Title: nars-1 – Asparagine--tRNA ligase, cytoplasmic, Caenorhabditis elegans

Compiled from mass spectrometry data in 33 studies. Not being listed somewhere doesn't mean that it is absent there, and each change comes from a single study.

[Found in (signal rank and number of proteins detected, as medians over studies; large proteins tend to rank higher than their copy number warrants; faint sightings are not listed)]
• young adult	#400 of 4900 (3 studies, 280 to 730)
• embryo	#260 of 1900 (1 study)
• larva	#420 of 3300 (1 study)
• whole organism	#460 of 3800 (7 studies, 370 to 630)
• whole animal	#490 of 4300 (5 studies, 320 to 540)
• L4 larva	#490 of 3800 (2 studies, 460 to 520)
• whole body	#560 of 4900 (10 studies, middle half 390 to 660)
• gonad	#430 of 2500 (1 study)
• dauer larva	#500 of 3100 (1 study)
• adult worm	#490 of 2100 (1 study)
• gravid adult	#640 of 3400 (1 study)
• whole worm	#620 of 1400 (1 study)
• intestine	#770 of 2100 (1 study)

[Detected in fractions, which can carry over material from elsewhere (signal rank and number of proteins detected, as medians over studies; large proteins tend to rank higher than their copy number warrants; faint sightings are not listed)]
• whole-animal lysate, insoluble fraction	#320 of 2700 (1 study)
• whole animal, insoluble fraction	#430 of 3900 (1 study)
• whole-animal lysate, soluble fraction	#570 of 4000 (1 study)
• whole animal, polysomes	#620 of 2900 (1 study)
• L4 larva, mitochondria	#1200 of 5900 (1 study)

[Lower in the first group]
• added Sip1 vs no added chaperone, in soluble fraction of lysate from non-synchronized hsp-17 deletion Caenorhabditis elegans heated at 37 °C: 1.5× (n=4)

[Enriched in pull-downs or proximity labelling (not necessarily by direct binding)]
• anti-Lys48-linked polyubiquitin IP vs anti-FLAG control IP, in immunoprecipitates from wild-type Caenorhabditis elegans at day 5 of adulthood: 5.6× (n=3)

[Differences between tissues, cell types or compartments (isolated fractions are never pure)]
• gonad vs intestine, single-worm tissue, in Caenorhabditis elegans: 2.3× higher (n=6)
• gonad vs intestine, tissue pooled from five worms, in Caenorhabditis elegans: 1.5× higher (n=4)
• gonad vs intestine, in Caenorhabditis elegans: 12× higher (n=3)